NRPB9A – DNA-directed RNA polymerases II, IV and V subunit 9A, Arabidopsis thaliana [Q6NLH0]

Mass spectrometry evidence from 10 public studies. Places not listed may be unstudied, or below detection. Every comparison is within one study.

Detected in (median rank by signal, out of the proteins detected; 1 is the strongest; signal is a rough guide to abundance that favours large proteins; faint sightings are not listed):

- cultured cells; #1200 of 3500 (3 studies, 820 to 3200)
- cell suspension culture; #1800 of 4800 (1 study)
- dry seed; #1900 of 2800 (1 study)
- seed; #4200 of 7800 (1 study)

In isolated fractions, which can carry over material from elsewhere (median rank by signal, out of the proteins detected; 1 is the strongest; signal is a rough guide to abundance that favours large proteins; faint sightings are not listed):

- cell suspension culture, soluble fraction; #510 of 6000 (1 study)

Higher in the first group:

- Cvi-0 vs Col-0, imbibed seeds, monosomal fraction — seeds of Arabidopsis thaliana accession Cvi-0 vs seeds of Arabidopsis thaliana accession Col-0 — 2.6× (n=3)
- Cvi-0 vs Col-0, imbibed seeds, polysomal fraction — seeds of Arabidopsis thaliana accession Cvi-0 vs seeds of Arabidopsis thaliana accession Col-0 — 3.1× (n=3)

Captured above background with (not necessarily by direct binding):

- NRPD1-3xFLAG pull-down vs nrpd1-3 mutant without tag — anti-FLAG pull-downs from flowers of Arabidopsis thaliana — quantified only in NRPD1 WT (n=3)
- SPL-GFP anti-GFP pull-down vs input — anti-GFP pull-downs from nuclear extracts of induced inflorescences of Arabidopsis thaliana pSPL:SPL-GFP pAP1:AP1-GR ap1 cal plants at 9 days after induction vs nuclear extracts of induced inflorescences of Arabidopsis thaliana pSPL:SPL-GFP pAP1:AP1-GR ap1 cal plants at 9 days after induction — 14× (n=4)